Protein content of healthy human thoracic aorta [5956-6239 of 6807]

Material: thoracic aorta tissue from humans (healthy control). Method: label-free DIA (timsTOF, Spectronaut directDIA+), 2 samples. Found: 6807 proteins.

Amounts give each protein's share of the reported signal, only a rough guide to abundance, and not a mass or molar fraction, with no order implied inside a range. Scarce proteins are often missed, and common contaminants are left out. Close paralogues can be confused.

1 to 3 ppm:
gene name	name
A4GALT	Lactosylceramide 4-alpha-galactosyltransferase
ABHD11	sn-1-specific diacylglycerol lipase ABHD11
ADAMTSL2	ADAMTS-like protein 2
ADCK1	AarF domain-containing protein kinase 1
ADGRL1	Adhesion G protein-coupled receptor L1
AKAP13	A-kinase anchor protein 13
ANKH	Mineralization regulator ANKH
APCDD1	Protein APCDD1
ARHGAP24	Rho GTPase-activating protein 24
ARHGAP30	Rho GTPase-activating protein 30
ARHGEF18	Rho guanine nucleotide exchange factor 18
ARID4B	AT-rich interactive domain-containing protein 4B
AS3MT	Arsenite methyltransferase
ATP23	Mitochondrial inner membrane protease ATP23 homolog
AVEN	Cell death regulator Aven
BBS1	BBSome complex member BBS1
BRD3	Bromodomain-containing protein 3
BTC	Probetacellulin
C3AR1	C3a anaphylatoxin chemotactic receptor
CADPS	Calcium-dependent secretion activator 1
CAMSAP2	Calmodulin-regulated spectrin-associated protein 2
CANT1	Soluble calcium-activated nucleotidase 1
CCDC134	Coiled-coil domain-containing protein 134
CD177	CD177 antigen
CD4	T-cell surface glycoprotein CD4
CD5	T-cell surface glycoprotein CD5
CDK18	Cyclin-dependent kinase 18
CDK9	Cyclin-dependent kinase 9
CEACAM6	Cell adhesion molecule CEACAM6
CFAP410	Cilia- and flagella-associated protein 410
CHPF2	Chondroitin sulfate glucuronyltransferase
CIAPIN1	Anamorsin
CIC	Protein capicua homolog
CLN6	Ceroid-lipofuscinosis neuronal protein 6
CNNM2	Metal transporter CNNM2
CNOT10	CCR4-NOT transcription complex subunit 10
COG2	Conserved oligomeric Golgi complex subunit 2
COG3	Conserved oligomeric Golgi complex subunit 3
COLEC11	Collectin-11
COPS7B	COP9 signalosome complex subunit 7b
CPD	Carboxypeptidase D
CPEB4	Cytoplasmic polyadenylation element-binding protein 4
CPS1	Carbamoyl-phosphate synthase [ammonia], mitochondrial
CPTP	Ceramide-1-phosphate transfer protein
CSDC2	Cold shock domain-containing protein C2
CTDP1	RNA polymerase II subunit A C-terminal domain phosphatase
CTDSPL	CTD small phosphatase-like protein
CTU2	Cytoplasmic tRNA 2-thiolation protein 2
CYTL1	Cytokine-like protein 1
DAGLB	Diacylglycerol lipase-beta
DCAF13	DDB1- and CUL4-associated factor 13
DCLK2	Serine/threonine-protein kinase DCLK2
DCP1A	mRNA-decapping enzyme 1A
DDX20	Probable ATP-dependent RNA helicase DDX20
DDX41	Probable ATP-dependent RNA helicase DDX41
DGKE	Diacylglycerol kinase epsilon
DGKH	Diacylglycerol kinase eta
DKK2	Dickkopf-related protein 2
DNAJA4	DnaJ homolog subfamily A member 4
DNTTIP1	Deoxynucleotidyltransferase terminal-interacting protein 1
DPH6	Diphthine--ammonia ligase
DUSP23	Dual specificity protein phosphatase 23
DVL2	Segment polarity protein dishevelled homolog DVL-2
ECSCR	Endothelial cell-specific chemotaxis regulator
EDNRA	Endothelin-1 receptor
EIF1	Eukaryotic translation initiation factor 1
ENDOG	Endonuclease G, mitochondrial
ENSA	Alpha-endosulfine
ENTPD3	Ectonucleoside triphosphate diphosphohydrolase 3
EPHA3	Ephrin type-A receptor 3
ETV6	Transcription factor ETV6
EXD2	Exonuclease 3'-5' domain-containing protein 2
F7	Coagulation factor VII
FAM3A	Protein FAM3A
FARP2	FERM, ARHGEF and pleckstrin domain-containing protein 2
FAT3	Protocadherin Fat 3
FBXL7	F-box/LRR-repeat protein 7
FBXO38	F-box only protein 38
FBXO45	F-box/SPRY domain-containing protein 1
FBXO6	F-box only protein 6
FBXW2	F-box/WD repeat-containing protein 2
FGL1	Fibrinogen-like protein 1
FHOD3	FH1/FH2 domain-containing protein 3
FIG4	Polyphosphoinositide phosphatase
FMO1	Flavin-containing monooxygenase 1
FMO2	Flavin-containing monooxygenase 2
FOXP1	Forkhead box protein P1
FZD2	Frizzled-2
GMEB1	Glucocorticoid modulatory element-binding protein 1
GPR107	Protein GPR107
GRK5	G protein-coupled receptor kinase 5
GSTM5	Glutathione S-transferase Mu 5
GSTT2/GSTT2B	Glutathione S-transferase theta-2
GTPBP3	5-taurinomethyluridine-[tRNA] synthase subunit GTPB3, mitochondrial
GZMH	Granzyme H
HCFC2	Host cell factor 2
HECTD4	HECT domain E3 ubiquitin protein ligase 4
HIF1AN	Hypoxia-inducible factor 1-alpha inhibitor
HMCES	Abasic site processing protein HMCES
HMGN3	High mobility group nucleosome-binding domain-containing protein 3
HPS3	BLOC-2 complex member HPS3
IFT172	Intraflagellar transport protein 172 homolog
IFT70A	Intraflagellar transport protein 70A
IFT74	Intraflagellar transport protein 74 homolog
IGFBPL1	Insulin-like growth factor-binding protein-like 1
IMP3	U3 small nucleolar ribonucleoprotein protein IMP3
IMP4	U3 small nucleolar ribonucleoprotein protein IMP4
INPP5D	Phosphatidylinositol 3,4,5-trisphosphate 5-phosphatase 1
INTS9	Integrator complex subunit 9
IPO13	Importin-13
IRF2BP1	Interferon regulatory factor 2-binding protein 1
ITGB1BP1	Integrin beta-1-binding protein 1
ITPKB	Inositol-trisphosphate 3-kinase B
JPT2	Jupiter microtubule associated homolog 2
KCTD9	BTB/POZ domain-containing protein KCTD9
KDM1B	Lysine-specific histone demethylase 2
KDM2A	Lysine-specific demethylase 2A
KIF1C	Kinesin-like protein KIF1C
LDLR	Low-density lipoprotein receptor
LDLRAP1	Low density lipoprotein receptor adapter protein 1
LILRB2	Leukocyte immunoglobulin like receptor B2
LRRK2	Leucine-rich repeat serine/threonine-protein kinase 2
LTN1	E3 ubiquitin-protein ligase listerin
LYRM7	Complex III assembly factor LYRM7
LZTR1	Leucine-zipper-like transcriptional regulator 1
LZTS1	Leucine zipper putative tumor suppressor 1
MAD1L1	Mitotic spindle assembly checkpoint protein MAD1
MAP1LC3A	Microtubule-associated protein 1 light chain 3 alpha
MAPKAP1	Target of rapamycin complex 2 subunit MAPKAP1
MCM3AP	Germinal-center associated nuclear protein
MED20	Mediator of RNA polymerase II transcription subunit 20
MED23	Mediator of RNA polymerase II transcription subunit 23
MFF	Mitochondrial fission factor
MGMT	Methylated-DNA--protein-cysteine methyltransferase
MKLN1	Muskelin
MLH1	DNA mismatch repair protein Mlh1
MMP19	Matrix metalloproteinase-19
MPDZ	Multiple PDZ domain protein
MPHOSPH8	M-phase phosphoprotein 8
MPIG6B	Megakaryocyte and platelet inhibitory receptor G6b
MTERF4	Transcription termination factor 4, mitochondrial
MTFR1L	Mitochondrial fission regulator 1-like
MTTP	Microsomal triglyceride transfer protein large subunit
MYH7	Myosin-7
NAA30	N-alpha-acetyltransferase 30
NAT1	Arylamine N-acetyltransferase 1
NCF2	Neutrophil cytosol factor 2
NCF4	Neutrophil cytosol factor 4
NCS1	Neuronal calcium sensor 1
NDUFB8	NADH dehydrogenase [ubiquinone] 1 beta subcomplex subunit 8, mitochondrial
NELFA	Negative elongation factor A
NENF	Neudesin
NGFR	Tumor necrosis factor receptor superfamily member 16
NOTCH1	Neurogenic locus notch homolog protein 1
NPTX2	Neuronal pentraxin-2
NSMAF	Protein FAN
NSMCE2	E3 SUMO-protein ligase NSE2
NTN4	Netrin-4
NUDT8	Mitochondrial coenzyme A diphosphatase NUDT8
OTUD4	OTU domain-containing protein 4
PAFAH2	Platelet-activating factor acetylhydrolase 2, cytoplasmic
PARN	Poly(A)-specific ribonuclease PARN
PARP14	Protein mono-ADP-ribosyltransferase PARP14
PARP2	Poly [ADP-ribose] polymerase 2
PCBP4	Poly(rC)-binding protein 4
PCM1	Pericentriolar material 1 protein
PCSK5	Proprotein convertase subtilisin/kexin type 5
PDE8B	High affinity cAMP-specific and IBMX-insensitive 3',5'-cyclic phosphodiesterase 8B
PFDN6	Prefoldin subunit 6
PGAP4	GPI-N-acetylgalactosamine transferase PGAP4
PHYH	Phytanoyl-CoA dioxygenase, peroxisomal
PIH1D1	PIH1 domain-containing protein 1
PIK3C2B	Phosphatidylinositol 4-phosphate 3-kinase C2 domain-containing subunit beta
PIK3CB	Phosphatidylinositol 4,5-bisphosphate 3-kinase catalytic subunit beta isoform
PLA1A	Phospholipase A1 member A
PLA2G5	Phospholipase A2 group V
PLEKHB2	Pleckstrin homology domain-containing family B member 2
PNPLA7	Patatin-like phospholipase domain-containing protein 7
POC5	Centrosomal protein POC5
POLD1	DNA polymerase delta catalytic subunit
POLI	DNA polymerase iota
POLR3D	DNA-directed RNA polymerase III subunit RPC4
POP1	Ribonucleases P/MRP protein subunit POP1
PPFIBP2	Liprin-beta-2
PPP1R11	E3 ubiquitin-protein ligase PPP1R11
PRDM6	Putative histone-lysine N-methyltransferase PRDM6
PRPF40B	Pre-mRNA-processing factor 40 homolog B
PRXL2C	Peroxiredoxin-like 2C
PUS7	Pseudouridylate synthase 7 homolog
PYM1	Partner of Y14 and mago
RAB27B	Ras-related protein Rab-27B
RABL2B	Rab-like protein 2B
RARS2	Probable arginine--tRNA ligase, mitochondrial
RASGRF2	Ras-specific guanine nucleotide-releasing factor 2
RCN3	Reticulocalbin-3
RGS10	Regulator of G-protein signaling 10
RGS3	Regulator of G-protein signaling 3
RHBDF2	Inactive rhomboid protein 2
RILPL2	RILP-like protein 2
RIN2	Ras and Rab interactor 2
RMC1	Regulator of MON1-CCZ1 complex
RNASET2	Ribonuclease T2
RND3	Rho-related GTP-binding protein RhoE
RNF126	E3 ubiquitin-protein ligase RNF126
RPRD1A	Regulation of nuclear pre-mRNA domain-containing protein 1A
RRP1	Ribosomal RNA processing protein 1 homolog A
RRP1B	Ribosomal RNA processing protein 1 homolog B
RTF2	Replication termination factor 2
RXRA	Retinoic acid receptor RXR-alpha
S1PR1	Sphingosine 1-phosphate receptor 1
SAMD4A	Protein Smaug homolog 1
SAMD4B	Protein Smaug homolog 2
SASH1	SAM and SH3 domain-containing protein 1
SDK2	Protein sidekick-2
SELENOI	Ethanolaminephosphotransferase 1
SERGEF	Secretion-regulating guanine nucleotide exchange factor
SH2B1	SH2B adapter protein 1
SH2D3C	SH2 domain-containing protein 3C
SIGLEC5	Sialic acid-binding Ig-like lectin 5
SLC12A7	Solute carrier family 12 member 7
SLC25A44	Solute carrier family 25 member 44
SLC35B4	Nucleotide sugar transporter SLC35B4
SLC4A1AP	Kanadaptin
SLCO2B1	Solute carrier organic anion transporter family member 2B1
SLFN11	Schlafen family member 11
SMG1	Serine/threonine-protein kinase SMG1
SMG8	Nonsense-mediated mRNA decay factor SMG8
SNX11	Sorting nexin-11
SNX14	Sorting nexin 14
SPATA18	Mitochondria-eating protein
SRPK2	SRSF protein kinase 2
SSU72	RNA polymerase II subunit A C-terminal domain phosphatase SSU72
STK11	Serine/threonine-protein kinase STK11
STK17B	Serine/threonine-protein kinase 17B
STRADA	STE20-related kinase adapter protein alpha
STX6	Syntaxin-6
SUGCT	Succinyl-CoA:glutarate CoA-transferase
SYS1	Protein SYS1 homolog
TANC1	Protein TANC1
TBC1D23	TBC1 domain family member 23
TBL1X	Transducin beta like 1 X-linked
TC2N	Tandem C2 domains nuclear protein
TCEAL2	Transcription elongation factor A protein-like 2
TCF25	Ribosome quality control complex subunit TCF25
TEK	Angiopoietin-1 receptor
TENM3	Teneurin-3
TMED8	Protein TMED8
TMEM115	Transmembrane protein 115
TMEM168	Transmembrane protein 168
TMEM63B	Transmembrane protein 63B
TMF1	TATA element modulatory factor
TNIP2	TNFAIP3-interacting protein 2
TRAFD1	TRAF-type zinc finger domain-containing protein 1
TRAM2	Translocating chain-associated membrane protein 2
TRIM29	Tripartite motif-containing protein 29
TRMT2A	tRNA (uracil-5-)-methyltransferase homolog A
TRUB1	Pseudouridylate synthase TRUB1
TSPYL5	Testis-specific Y-encoded-like protein 5
TXNDC12	Thioredoxin domain-containing protein 12
UBE2J1	Ubiquitin-conjugating enzyme E2 J1
UCHL3	Ubiquitin carboxyl-terminal hydrolase isozyme L3
UEVLD	Ubiquitin-conjugating enzyme E2 variant 3
UNK	RING finger protein unkempt homolog
UPF3B	Regulator of nonsense transcripts 3B
USP11	Ubiquitin carboxyl-terminal hydrolase 11
USP19	Ubiquitin carboxyl-terminal hydrolase 19
USP30	Ubiquitin carboxyl-terminal hydrolase 30
USP48	Ubiquitin carboxyl-terminal hydrolase 48
VEGFA	Vascular endothelial growth factor A, long form
VPS37C	Vacuolar protein sorting-associated protein 37C
VRK2	Serine/threonine-protein kinase VRK2
WBP11	WW domain-binding protein 11
WDR3	WD repeat-containing protein 3
WDR35	WD repeat-containing protein 35
WDR36	WD repeat-containing protein 36
WDR59	GATOR2 complex protein WDR59
WWTR1	WW domain-containing transcription regulator protein 1
XXYLT1	Xyloside xylosyltransferase 1
ZBTB16	Zinc finger and BTB domain-containing protein 16
ZC3H14	Zinc finger CCCH domain-containing protein 14
ZFP91	E3 ubiquitin-protein ligase ZFP91
ZFYVE1	Zinc finger FYVE domain-containing protein 1
ZMIZ2/ZMIZ1	Zinc finger MIZ domain-containing protein 2
ZMYND8	MYND-type zinc finger-containing chromatin reader ZMYND8